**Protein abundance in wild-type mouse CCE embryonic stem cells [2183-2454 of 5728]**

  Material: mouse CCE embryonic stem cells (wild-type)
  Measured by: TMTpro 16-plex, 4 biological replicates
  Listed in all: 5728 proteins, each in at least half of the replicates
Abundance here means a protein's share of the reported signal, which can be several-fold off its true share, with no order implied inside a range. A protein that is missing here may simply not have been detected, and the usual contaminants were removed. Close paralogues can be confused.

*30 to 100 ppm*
  Aaas
  Abhd10
  Abr
  Acadl
  Acadsb
  Acsl3
  Ahctf1
  Aldh16a1
  Anapc2
  Ankle2
  Anxa3
  Apeh
  Arf6
  Arfgef2
  Arhgef7
  Arih1
  Asf1a
  Atp2b1
  Atp6v0d1
  Atrx
  Baiap2
  Bid
  Brca1
  Brd2
  Brd7
  Capg
  Carhsp1
  Cdk5rap3
  Cenpe
  Cfap298
  Chaf1b
  Chmp3
  Cirbp
  Cisd1
  Clns1a
  Clptm1
  Cmpk1
  Cops8
  Crip2
  Cstf1
  Cstf2
  Cstf3
  Cyria
  Dbi
  Dctn4
  Dicer1
  Dna2
  Dnajc19
  Dnajc9
  Dus3l
  Dvl2
  Dync1li2
  E2f4
  Echdc2
  Ect2
  Eif1
  Eif4e2
  Elp4
  Emg1
  Eml2
  Enoph1
  Epb41l3
  Epha4
  Ephb4
  Ergic3
  Exoc1
  Exosc1
  Exosc7
  Fam114a2
  FAM120A
  Fam162a
  Fam25a
  Fam3c
  Fam76b
  Fbxo15
  Fnbp1l
  Fundc2
  Glul
  Gmfb
  Gmppb
  Gna13
  Golga5
  Gstm5
  Hacd2
  Hbs1l
  Hibadh
  Hibch
  Hsd17b11
  Hypk
  Ilkap
  Inppl1
  Ints1
  IntS13
  Ints4
  Irf2bp2
  Itsn1
  Jmjd6
  Kif1b
  Kif23
  Kit
  Klc1
  Klhdc4
  L3mbtl2
  Lancl1
  Lgmn
  Lig3
  Lsm2
  Ltv1
  Lypla2
  Lztfl1
  Maged1
  Maoa
  Map4k4
  Mapk11
  Mapk12
  Mapk8
  Mapkapk3
  Mark2
  Mast4
  Mavs
  Mcts2
  Mdp1
  Me1
  Med23
  Metap1
  Mkrn2
  Morc2a
  Mre11
  Mrpl1
  Mrpl2
  Mrpl20
  Mrps15
  Mrps35
  Mtarc2
  Mtcl1
  Naa20
  Naa35
  Ncdn
  Ncstn
  Ndufa10
  Ndufb10
  Ndufb5
  Ndufv2
  Nectin2
  Nfatc2ip
  Nid1
  Nmral1
  Noct
  Npl
  Nptn
  Nubp2
  Nudt16l1
  Nxt1
  Ociad1
  Palm3
  Pam16
  Papss1
  Parvb
  Pask
  Pcnp
  Pcnt
  Pdcd11
  Pdcd6
  Pip4k2b
  Plekha7
  Plekhf2
  Plod1
  Ppil4
  Ppp1r10
  Ppp1r2
  Ppp6c
  Prc1
  Prdx5
  Prkag1
  Prkar2a
  Prrc2a
  Ptk2
  Pus1
  Q9D937 – Uncharacterized protein C11orf98 homolog
  Qrich1
  Rab9a
  Rad21
  Raf1
  Ralb
  Rars2
  Rbbp5
  Rbbp6
  Rbfox2
  Rbm34
  Rbm47
  Rbm7
  Rhot1
  Rida
  Riok1
  Rnf17
  Rnf213
  Rnpep
  Rnps1
  Rock1
  Rplp1
  Rras2
  Rrp15
  Rrs1
  Rsu1
  Rtn3
  Scaf8
  Sec11a
  Sephs1
  Ska3
  Slc25a12
  Smap1
  Smarcd2
  Smtnl2
  Snrpc
  Sorl1
  Spats2
  Spc25
  Spcs2
  Sra1
  Srfbp1
  Srp14
  Srpk2
  Srpra
  Ssr1
  Stag1
  Stk24
  Stn1
  Stx5
  Styxl2
  Surf4
  Susd2
  Suz12
  Tacc2
  Tagln3
  Tbcc
  Tet1
  Thoc3
  Thoc5
  Tiam1
  Timm23
  Tk1
  Tmx1
  Tom1
  Top3b
  Trmt10c
  Trmt6
  Tsen34
  Tut1
  Txndc17
  Txnl4a
  Ubac2
  Ubl4a
  Ublcp1
  Ubqln2
  Ubqln4
  Upf2
  Use1
  Usp19
  Wasf2
  Wdr11
  Wdr4
  Wdr43
  Wnk3
  Ythdc1
  Zc3hc1
  Zmpste24
  Znf207
  Znf48
  Znf629
  Znhit6
  Znrd2
  Zyg11b